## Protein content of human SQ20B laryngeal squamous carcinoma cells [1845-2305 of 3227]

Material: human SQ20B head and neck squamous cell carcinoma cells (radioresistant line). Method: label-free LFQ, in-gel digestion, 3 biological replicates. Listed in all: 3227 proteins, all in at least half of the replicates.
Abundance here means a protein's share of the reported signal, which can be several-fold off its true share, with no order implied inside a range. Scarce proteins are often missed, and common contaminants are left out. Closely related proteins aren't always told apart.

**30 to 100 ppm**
symbol	protein name
BCAR3	Breast cancer anti-estrogen resistance protein 3
CHMP1A	Charged multivesicular body protein 1a
ILK	Integrin-linked protein kinase
L2HGDH	L-2-hydroxyglutarate dehydrogenase, mitochondrial
PAXX	Protein PAXX
RSU1	Ras suppressor protein 1
SH2D4A	SH2 domain-containing protein 4A
TNFAIP2	Tumor necrosis factor alpha-induced protein 2
UFD1	Ubiquitin recognition factor in ER-associated degradation protein 1
USP39	U4/U6.U5 tri-snRNP-associated protein 2

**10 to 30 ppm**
symbol	protein name
ABCD3	ATP-binding cassette sub-family D member 3
ABHD10	Palmitoyl-protein thioesterase ABHD10, mitochondrial
ABHD12	Lysophosphatidylserine lipase ABHD12
ABHD14B	Alpha/beta hydrolase domain-containing protein 14B
ABI1	Abl interactor 1
ABRACL	Costars family protein ABRACL
ACACA	Acetyl-CoA carboxylase 1
ACO1	Cytoplasmic aconitate hydratase
ACOT9	Acyl-coenzyme A thioesterase 9, mitochondrial
ACOX1	Peroxisomal acyl-coenzyme A oxidase 1
ACY1	Aminoacylase-1
AFG3L2	Mitochondrial inner membrane m-AAA protease component AFG3L2
AGK	Acylglycerol kinase, mitochondrial
AGO2	Protein argonaute-2
AGR2	Anterior gradient protein 2 homolog
AKR7A2	Aflatoxin B1 aldehyde reductase member 2
ANKFY1	Rabankyrin-5
ANKHD1	Ankyrin repeat and KH domain-containing protein 1
ANKRD18A	Ankyrin repeat domain-containing protein 18A
AP2M1	AP-2 complex subunit mu
AP3M1	AP-3 complex subunit mu-1
AP3S1	AP-3 complex subunit sigma-1
APOL2	Apolipoprotein L2
AQR	RNA helicase aquarius
ARF5	ADP-ribosylation factor 5
ARF6	ADP-ribosylation factor 6
ARFGAP2	ADP-ribosylation factor GTPase-activating protein 2
ARGLU1	Arginine and glutamate-rich protein 1
ARHGEF16	Rho guanine nucleotide exchange factor 16
ARHGEF2	Rho guanine nucleotide exchange factor 2
ARL1	ADP-ribosylation factor-like protein 1
ARL2	ADP-ribosylation factor-like protein 2
ARL8B	ADP-ribosylation factor-like protein 8B
ARMT1	Damage-control phosphatase ARMT1
ARPC1A	Actin-related protein 2/3 complex subunit 1A
ARPC1B	Actin-related protein 2/3 complex subunit 1B
ARPP19	cAMP-regulated phosphoprotein 19
ASCC2	Activating signal cointegrator 1 complex subunit 2
ATL2	Atlastin-2
ATOX1	Copper transport protein ATOX1
ATP1B1	Sodium/potassium-transporting ATPase subunit beta-1
ATP6V1G1	V-type proton ATPase subunit G 1
ATXN2	Ataxin-2
BABAM2	BRISC and BRCA1-A complex member 2
BAX	Apoptosis regulator BAX
BCL10	B-cell lymphoma/leukemia 10
BCL2L13	Bcl-2-like protein 13
BLMH	Bleomycin hydrolase
BNIP1	Vesicle transport protein SEC20
BOP1	Ribosome biogenesis protein BOP1
BRI3BP	BRI3-binding protein
C12orf43	Protein CUSTOS
C12orf45	NOP protein chaperone 1
C2orf49	Ashwin
CAMK2G	Calcium/calmodulin-dependent protein kinase type II subunit gamma
CAPN7	Calpain-7
CAPZA2	F-actin-capping protein subunit alpha-2
CASP1	Caspase
CASP3	Caspase-3
CBR3	Carbonyl reductase [NADPH] 3
CC2D1A	Coiled-coil and C2 domain-containing protein 1A
CCDC137	Coiled-coil domain-containing protein 137
CCDC53	WASH complex subunit CCDC53
CCDC73	Coiled-coil domain-containing protein 73
CCNDBP1	Cyclin-D1-binding protein 1
CD99	CD99 antigen
CDH13	Cadherin-13
CDK2	Cyclin-dependent kinase 2
CDK7	Cyclin-dependent kinase 7
CDK9	Cyclin-dependent kinase 9
CEBPZ	CCAAT/enhancer-binding protein zeta
CHD4	Chromodomain-helicase-DNA-binding protein 4
CHMP1B	Charged multivesicular body protein 1b
CHMP6	Charged multivesicular body protein 6
CHTF18	Chromosome transmission fidelity protein 18 homolog
CIAO1	Probable cytosolic iron-sulfur protein assembly protein CIAO1
CLASP1	CLIP-associating protein 1
CLDN1	Claudin-1
CLPB	Caseinolytic peptidase B protein homolog
CLPP	ATP-dependent Clp protease proteolytic subunit, mitochondrial
CMBL	Carboxymethylenebutenolidase homolog
COLGALT1	Procollagen galactosyltransferase 1
COMMD3	COMM domain-containing protein 3
COMMD8	COMM domain-containing protein 8
COMMD9	COMM domain-containing protein 9
COPG2	Coatomer subunit gamma-2
COPS5	COP9 signalosome complex subunit 5
COX6B1	Cytochrome c oxidase subunit 6B1
CPT1A	Carnitine O-palmitoyltransferase 1, liver isoform
CREG1	Protein CREG1
CRIP2	Cysteine-rich protein 2
CRYBG1	Beta/gamma crystallin domain-containing protein 1
CSK	Tyrosine-protein kinase CSK
CSNK1E	Casein kinase I isoform epsilon
CTSA	Carboxypeptidase
CUL1	Cullin-1
CUL2	Cullin-2
DAD1	Dolichyl-diphosphooligosaccharide--protein glycosyltransferase subunit DAD1
DARS2	Aspartate--tRNA ligase, mitochondrial
DCAF16	DDB1- and CUL4-associated factor 16
DCTD	Deoxycytidylate deaminase
DCUN1D5	DCN1-like protein
DDX3Y	ATP-dependent RNA helicase DDX3Y
DDX47	Probable ATP-dependent RNA helicase DDX47
DDX54	ATP-dependent RNA helicase DDX54
DDX56	Probable ATP-dependent RNA helicase DDX56
DHX29	ATP-dependent RNA helicase DHX29
DHX36	ATP-dependent DNA/RNA helicase DHX36
DIDO1	Death-inducer obliterator 1
DIS3	Exosome complex exonuclease RRP44
DNAJB12	DnaJ homolog subfamily B member 12
DNAJB2	DnaJ homolog subfamily B member 2
DNAJB6	DnaJ homolog subfamily B member 6
DNTTIP2	Deoxynucleotidyltransferase terminal-interacting protein 2
DUS3L	tRNA-dihydrouridine(47) synthase [NAD(P)(+)]-like
DYNC2H1	Cytoplasmic dynein 2 heavy chain 1
ECD	Protein ecdysoneless homolog
ECI1	Enoyl-CoA delta isomerase 1, mitochondrial
EFL1	Elongation factor-like GTPase 1
EHBP1	EH domain-binding protein 1
EIF2B4	Translation initiation factor eIF-2B subunit delta
EMC8	ER membrane protein complex subunit 8
EML5	Echinoderm microtubule-associated protein-like 5
EPHX1	Epoxide hydrolase 1
ERAL1	GTPase Era, mitochondrial
ERCC6L	DNA excision repair protein ERCC-6-like
ERGIC1	Endoplasmic reticulum-Golgi intermediate compartment protein 1
ETHE1	Persulfide dioxygenase ETHE1, mitochondrial
FADD	FAS-associated death domain protein
FAF1	FAS-associated factor 1
FBXO7	F-box only protein 7
FDXR	NADPH:adrenodoxin oxidoreductase, mitochondrial
FERMT1	Fermitin family homolog 1
FIS1	Mitochondrial fission 1 protein
FKBP8	Peptidyl-prolyl cis-trans isomerase FKBP8
FLYWCH2	FLYWCH family member 2
GADD45GIP1	Large ribosomal subunit protein mL64
GALK1	Galactokinase
GBAS	Protein NipSnap homolog 2
GCSH	Glycine cleavage system H protein, mitochondrial
GDA	Guanine deaminase
GEMIN4	Gem-associated protein 4
GID8	Glucose-induced degradation protein 8 homolog
GIT1	ARF GTPase-activating protein GIT1
GLMN	Glomulin
GLTP	Glycolipid transfer protein
GMPPA	Mannose-1-phosphate guanylyltransferase regulatory subunit alpha
GNAI2	Guanine nucleotide-binding protein G(i) subunit alpha-2
GNB1	Guanine nucleotide-binding protein G(I)/G(S)/G(T) subunit beta-1
GOLGA1	Golgin subfamily A member 1
GOLGA4	Golgin subfamily A member 4
GOLGA5	Golgin subfamily A member 5
GOLIM4	Golgi integral membrane protein 4
GOLM1	Golgi membrane protein 1
GPHN	Gephyrin
GPKOW	G-patch domain and KOW motifs-containing protein
GPRC5A	Retinoic acid-induced protein 3
GRWD1	Glutamate-rich WD repeat-containing protein 1
GTF2E2	Transcription initiation factor IIE subunit beta
HAT1	Histone acetyltransferase type B catalytic subunit
HEATR1	HEAT repeat-containing protein 1
HEATR3	HEAT repeat-containing protein 3
HERC4	Probable E3 ubiquitin-protein ligase HERC4
HIP1R	Huntingtin-interacting protein 1-related protein
HIST1H4F	Transcription initiation factor IIA subunit 1
HM13	Signal peptide peptidase
HMGA2	High mobility group protein HMGI-C
HMGN1	Non-histone chromosomal protein HMG-14
HPF1	Histone PARylation factor 1
HSPA14	Heat shock 70 kDa protein 14
HSPB8	Heat shock protein beta-8
HSPE1-MOB4	MOB-like protein phocein
ICT1	Peptidyl-tRNA hydrolase ICT1, mitochondrial
IFI16	Gamma-interferon-inducible protein 16
IFIT3	Interferon-induced protein with tetratricopeptide repeats 3
IGFBP7	Insulin-like growth factor-binding protein 7
INTS3	Integrator complex subunit 3
IPO11	Importin-11
IRF6	Interferon regulatory factor 6
ISY1	Pre-mRNA-splicing factor ISY1 homolog
ITCH	E3 ubiquitin-protein ligase Itchy homolog
ITGAV	Integrin alpha-V
KDM1A	Lysine-specific histone demethylase 1A
KDM3B	Lysine-specific demethylase 3B
KIAA1671	Uncharacterized protein KIAA1671
KIF11	Kinesin-like protein KIF11
KLC2	Kinesin light chain 2
KNSTRN	Small kinetochore-associated protein
LAMB1	Laminin subunit beta-1
LAMB3	Laminin subunit beta-3
LARP7	La-related protein 7
LAS1L	Ribosomal biogenesis protein LAS1L
LEO1	RNA polymerase-associated protein LEO1
LGALS3BP	Galectin-3-binding protein
LIG1	DNA ligase 1
LSG1	Large subunit GTPase 1 homolog
LSM3	U6 snRNA-associated Sm-like protein LSm3
LSM4	U6 snRNA-associated Sm-like protein LSm4
LSM6	U6 snRNA-associated Sm-like protein LSm6
LSM7	U6 snRNA-associated Sm-like protein LSm7
LSR	Lipolysis-stimulated lipoprotein receptor
LYPLA2	Acyl-protein thioesterase 2
LZIC	Protein LZIC
M0QYT0	RRM domain-containing protein
MAGEA3	Melanoma-associated antigen 3
MAP1S	Microtubule-associated protein 1S
MAP2K3	Dual specificity mitogen-activated protein kinase kinase 3
MAPK14	Mitogen-activated protein kinase 14
MARK3	MAP/microtubule affinity-regulating kinase 3
MDN1	Midasin
MGME1	Mitochondrial genome maintenance exonuclease 1
MICALL1	MICAL-like protein 1
MLLT4	Afadin
MOCS2	Molybdopterin synthase catalytic subunit
MON2	Protein MON2 homolog
MPHOSPH10	U3 small nucleolar ribonucleoprotein protein MPP10
MPZL1	Myelin protein zero-like protein 1
MRPL16	Large ribosomal subunit protein uL16m
MRPL18	Large ribosomal subunit protein uL18m
MRPL24	Large ribosomal subunit protein uL24m
MRPL28	39S ribosomal protein L28, mitochondrial
MRPL3	39S ribosomal protein L3, mitochondrial
MRPL32	Large ribosomal subunit protein bL32m
MRPL38	Large ribosomal subunit protein mL38
MRPL4	39S ribosomal protein L4, mitochondrial
MRPL40	Large ribosomal subunit protein mL40
MRPL43	39S ribosomal protein L43, mitochondrial
MRPL44	Large ribosomal subunit protein mL44
MRPL46	Large ribosomal subunit protein mL46
MRPL50	Large ribosomal subunit protein mL50
MRPL9	Large ribosomal subunit protein bL9m
MRPS31	Small ribosomal subunit protein mS31
MRTFB	Myocardin-related transcription factor B
MVK	Mevalonate kinase
MYCBP	C-Myc-binding protein
MYL1	Myosin light chain 1/3, skeletal muscle isoform
MYO1E	Unconventional myosin-Ie
NAE1	NEDD8-activating enzyme E1 regulatory subunit
NCBP3	Nuclear cap-binding protein subunit 3
NDUFA10	NADH dehydrogenase [ubiquinone] 1 alpha subcomplex subunit 10, mitochondrial
NDUFA4	Cytochrome c oxidase subunit NDUFA4
NDUFB11	NADH dehydrogenase [ubiquinone] 1 beta subcomplex subunit 11, mitochondrial
NDUFS6	NADH dehydrogenase [ubiquinone] iron-sulfur protein 6, mitochondrial
NDUFV1	NADH dehydrogenase [ubiquinone] flavoprotein 1, mitochondrial
NECAP2	Adaptin ear-binding coat-associated protein 2
NELFB	Negative elongation factor B
NFS1	Cysteine desulfurase
NFXL1	NF-X1-type zinc finger protein NFXL1
NIF3L1	Putative GTP cyclohydrolase 1 type 2 NIF3L1
NIPSNAP3A	Protein NipSnap homolog 3A
NNMT	Nicotinamide N-methyltransferase
NOC2L	Nucleolar complex protein 2 homolog
NOP53	Ribosome biogenesis protein NOP53
NSF	Vesicle-fusing ATPase
NT5DC1	5'-nucleotidase domain-containing protein 1
NUBP1	Cytosolic Fe-S cluster assembly factor NUBP1
NUCB1	Nucleobindin-1
NUDCD1	NudC domain-containing protein 1
NUDT2	Bis(5'-nucleosyl)-tetraphosphatase [asymmetrical]
NUP153	Nuclear pore complex protein Nup153
NUP35	Nucleoporin NUP35
NUP85	Nuclear pore complex protein Nup85
NUPL1	Nucleoporin p58/p45
NXT2	NTF2-related export protein 2
OXCT1	Succinyl-CoA:3-ketoacid coenzyme A transferase 1, mitochondrial
PABPC1L	Polyadenylate-binding protein 1-like
PACSIN3	Protein kinase C and casein kinase substrate in neurons protein 3
PAF1	RNA polymerase II-associated factor 1 homolog
PALLD	Palladin
PARP14	Protein mono-ADP-ribosyltransferase PARP14
PARVA	Alpha-parvin
PDCD5	Programmed cell death protein 5
PDE12	2,5-phosphodiesterase 12
PDZD2	PDZ domain-containing protein 2
PEF1	Peflin
PEX19	Peroxisomal biogenesis factor 19
PFKM	ATP-dependent 6-phosphofructokinase, muscle type
PHF5A	PHD finger-like domain-containing protein 5A
PIH1D1	PIH1 domain-containing protein 1
PLAA	Phospholipase A-2-activating protein
PLEKHF1	Pleckstrin homology domain-containing family F member 1
PLOD1	Procollagen-lysine,2-oxoglutarate 5-dioxygenase 1
PLOD3	Multifunctional procollagen lysine hydroxylase and glycosyltransferase LH3
PMVK	Phosphomevalonate kinase
POFUT1	GDP-fucose protein O-fucosyltransferase 1
POLA2	DNA polymerase alpha subunit B
POLD1	DNA polymerase
POLD2	DNA polymerase delta subunit 2
POLE4	DNA polymerase epsilon subunit 4
POLR1G	DNA-directed RNA polymerase I subunit RPA34
POLR2B	DNA-directed RNA polymerase
POLR2E	DNA-directed RNA polymerases I, II, and III subunit RPABC1
PPIE	Peptidyl-prolyl cis-trans isomerase E
PPIG	Peptidyl-prolyl cis-trans isomerase G
PPIL4	Peptidyl-prolyl cis-trans isomerase-like 4
PPM1A	Protein phosphatase 1A
PPP1CC	Serine/threonine-protein phosphatase
PPP1R18	Phostensin
PPP1R8	Nuclear inhibitor of protein phosphatase 1
PPP4C	Serine/threonine-protein phosphatase 4 catalytic subunit
PRIM1	DNA primase small subunit
PRKAA1	5'-AMP-activated protein kinase catalytic subunit alpha-1
PRKACA	cAMP-dependent protein kinase catalytic subunit alpha
PRKRA	Interferon-inducible double-stranded RNA-dependent protein kinase activator A
PRNP	Major prion protein
PRPF3	U4/U6 small nuclear ribonucleoprotein Prp3
PRPF31	U4/U6 small nuclear ribonucleoprotein Prp31
PRPF38B	Pre-mRNA-splicing factor 38B
PRPSAP1	Phosphoribosyl pyrophosphate synthase-associated protein 1
PSIP1	PC4 and SFRS1-interacting protein
PSME4	Proteasome activator complex subunit 4
PTCD3	Small ribosomal subunit protein mS39
PTGES	Prostaglandin E synthase
PTGES3L-AARSD1	Alanyl-tRNA editing protein Aarsd1
PTGR2	Prostaglandin reductase 2
PTK2	Focal adhesion kinase 1
PTPN12	Tyrosine-protein phosphatase non-receptor type 12
PTRHD1	Putative peptidyl-tRNA hydrolase PTRHD1
PUM1	Pumilio homolog 1
PUS7	Pseudouridylate synthase 7 homolog
PWP1	Periodic tryptophan protein 1 homolog
PYCARD	Apoptosis-associated speck-like protein containing a CARD
QKI	KH domain-containing RNA-binding protein QKI
RAB11FIP1	Rab11 family-interacting protein 1
RAB35	Ras-related protein Rab-35
RAB3GAP1	Rab3 GTPase-activating protein catalytic subunit
RAB5B	Ras-related protein Rab-5B
RAD23A	UV excision repair protein RAD23 homolog A
RAP2B	Ras-related protein Rap-2b
RBM15	Putative RNA-binding protein 15
RECQL	ATP-dependent DNA helicase Q1
REEP5	Receptor expression-enhancing protein 5
RELL1	RELT-like protein 1
RHOG	Rho-related GTP-binding protein RhoG
RIN1	Ras and Rab interactor 1
RNF114	E3 ubiquitin-protein ligase RNF114
RNF181	E3 ubiquitin-protein ligase RNF181
RNF20	E3 ubiquitin-protein ligase BRE1A
ROCK2	Rho-associated protein kinase 2
RPE	Ribulose-phosphate 3-epimerase
RPL37	Ribosomal protein L37
RPP25L	Ribonuclease P protein subunit p25-like protein
RTCA	RNA 3'-terminal phosphate cyclase
S100A13	Protein S100-A13
SCAMP2	Secretory carrier-associated membrane protein 2
SDAD1	Protein SDA1 homolog
SDF4	45 kDa calcium-binding protein
SEC16A	Protein transport protein Sec16A
SEC24A	Protein transport protein Sec24A
SEC24B	Protein transport protein Sec24B
SEC63	Translocation protein SEC63 homolog
SEL1L	Protein sel-1 homolog 1
SERPINB8	Serpin B8
SH3BP1	SH3 domain-binding protein 1
SH3GLB1	Endophilin-B1
SHMT1	Serine hydroxymethyltransferase, cytosolic
SKIC8	Superkiller complex protein 8
SLBP	Histone RNA hairpin-binding protein
SLC39A7	Zinc transporter SLC39A7
SMN1	Survival motor neuron protein
SMU1	WD40 repeat-containing protein SMU1
SNCA	Alpha-synuclein
SNW1	SNW domain-containing protein 1
SNX5	Sorting nexin-5
SNX6	Sorting nexin-6
SPC24	Kinetochore protein Spc24
SPCS2	Signal peptidase complex subunit 2
SPCS3	Signal peptidase complex subunit 3
SPECC1L	Cytospin-A
SPTLC1	Serine palmitoyltransferase 1
SREK1	Splicing regulatory glutamine/lysine-rich protein 1
SRXN1	Sulfiredoxin-1
STAMBP	STAM-binding protein
STK24	Serine/threonine-protein kinase 24
STX3	Syntaxin-3
STX5	Syntaxin-5
STX6	Syntaxin-6
SUMO1	Small ubiquitin-related modifier 1
SUMO3	Small ubiquitin-related modifier 3
SURF4	Surfeit locus protein 4
SWAP70	Switch-associated protein 70
SYPL1	Synaptophysin-like protein 1
TACC3	Transforming acidic coiled-coil-containing protein 3
TACO1	Translational activator of cytochrome c oxidase 1
TATDN1	Deoxyribonuclease TATDN1
TBCD	Tubulin-specific chaperone D
TBL1XR1	F-box-like/WD repeat-containing protein TBL1XR1
TBL2	Transducin beta-like protein 2
TCF25	Transcription factor 25
TEX10	Testis-expressed protein 10
TFAM	Transcription factor A, mitochondrial
TFCP2	Alpha-globin transcription factor CP2
TGOLN2	Trans-Golgi network integral membrane protein 2
THOC6	THO complex subunit 6
THOC7	THO complex subunit 7
TK1	Thymidine kinase, cytosolic
TM9SF2	Transmembrane 9 superfamily member 2
TM9SF3	Transmembrane 9 superfamily member 3
TMED2	Transmembrane emp24 domain-containing protein 2
TMEM199	Transmembrane protein 199
TMF1	TATA element modulatory factor
TMX2	Thioredoxin-related transmembrane protein 2
TNFAIP8	Tumor necrosis factor alpha-induced protein 8
TNPO3	Transportin-3
TNS3	Tensin-3
TOR1AIP1	Torsin-1A-interacting protein 1
TRIM33	E3 ubiquitin-protein ligase TRIM33
TRIM38	E3 ubiquitin-protein ligase TRIM38
TRIO	Triple functional domain protein
TRIP11	Thyroid receptor-interacting protein 11
TRNT1	CCA tRNA nucleotidyltransferase 1, mitochondrial
TSG101	Tumor susceptibility gene 101 protein
TSSC4	Protein TSSC4
TTC4	Tetratricopeptide repeat protein 4
TTC9C	Tetratricopeptide repeat protein 9C
TTN	Titin
TUBAL3	Tubulin alpha chain-like 3
TUBGCP2	Gamma-tubulin complex component 2
TUT1	Speckle targeted PIP5K1A-regulated poly(A) polymerase
UBA3	NEDD8-activating enzyme E1 catalytic subunit
UBE2E1	Ubiquitin-conjugating enzyme E2 E1
UBE2G1	Ubiquitin-conjugating enzyme E2 G1
UBE2Z	Ubiquitin-conjugating enzyme E2 Z
UBLCP1	Ubiquitin-like domain-containing CTD phosphatase 1
UBQLN2	Ubiquilin-2
UBR5	E3 ubiquitin-protein ligase UBR5
UBR7	Putative E3 ubiquitin-protein ligase UBR7
UBXN4	UBX domain-containing protein 4
UFC1	Ubiquitin-fold modifier-conjugating enzyme 1
UFM1	Ubiquitin-fold modifier 1
UNC119B	Protein unc-119 homolog B
USE1	Vesicle transport protein USE1
VPS26A	Vacuolar protein sorting-associated protein 26A
VPS37B	Vacuolar protein sorting-associated protein 37B
VPS4A	Vacuolar protein sorting-associated protein 4A
VSNL1	Visinin-like protein 1
WBP11	WW domain-binding protein 11
WDHD1	WD repeat and HMG-box DNA-binding protein 1
WDR5	WD repeat-containing protein 5
WDR82	WD repeat-containing protein 82
XAB2	Pre-mRNA-splicing factor SYF1
XIRP2	Xin actin-binding repeat-containing protein 2
YKT6	Synaptobrevin homolog YKT6
YTHDF2	YTH domain-containing family protein 2
ZC3H11A	Zinc finger CCCH domain-containing protein 11A
ZC3H4	Zinc finger CCCH domain-containing protein 4
ZNF326	DBIRD complex subunit ZNF326
ZNF593	Zinc finger protein 593
ZNF622	Cytoplasmic 60S subunit biogenesis factor ZNF622
ZPR1	Zinc finger protein ZPR1
ZWINT	Outer kinetochore KNL1 complex subunit ZWINT